At5g15610, Uncharacterized protein At5g15610 in Arabidopsis thaliana

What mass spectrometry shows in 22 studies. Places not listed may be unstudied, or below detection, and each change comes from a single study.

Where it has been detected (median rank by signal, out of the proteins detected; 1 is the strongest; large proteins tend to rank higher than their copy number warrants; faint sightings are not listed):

* embryo  rank 1100 of 1900 (1 study)
* shoot  rank 2200 of 6100 (2 studies, 1400 to 3000)
* root  rank 2500 of 7100 (4 studies, 1700 to 2900)
* seed  rank 2900 of 7800 (1 study)
* whole plant  rank 2400 of 4800 (4 studies, 730 to 3200)
* seedling  rank 2200 of 4300 (7 studies, 2000 to 4400)
* leaf  rank 2900 of 4300 (1 study)

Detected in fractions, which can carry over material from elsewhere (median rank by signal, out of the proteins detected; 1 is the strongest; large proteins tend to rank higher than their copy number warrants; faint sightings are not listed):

* cultured cells, clathrin-coated vesicles  rank 490 of 3400 (1 study)
* cell suspension culture, soluble fraction  rank 680 of 6000 (1 study)
* seed, polysomes  rank 1500 of 6400 (1 study)
* seed, monosomes  rank 1500 of 5900 (1 study)

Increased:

* imbibed (48 h) vs freshly harvested seeds, polysomal fraction — seeds of Arabidopsis thaliana accession Col-0 — 3.3x (n=3)
* 72 h white light vs 0 h (etiolated) — whole seedlings of Arabidopsis thaliana Col-0 grown 3 days in the dark — 1.8x (n=3)
* 96 h white light vs 0 h (etiolated) — whole seedlings of Arabidopsis thaliana Col-0 grown 3 days in the dark — 2x (n=3)

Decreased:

* nitrogen starvation vs control with nitrogen — Arabidopsis thaliana Col-0 plants — 1.6x (n=4)
* nitrogen starvation vs control with nitrogen, in atg5 knockout — Arabidopsis thaliana plants — 1.6x (n=4)
* nitrogen starvation vs control with nitrogen, in atg8 nine-gene mutant — Arabidopsis thaliana plants — 1.6x (n=4)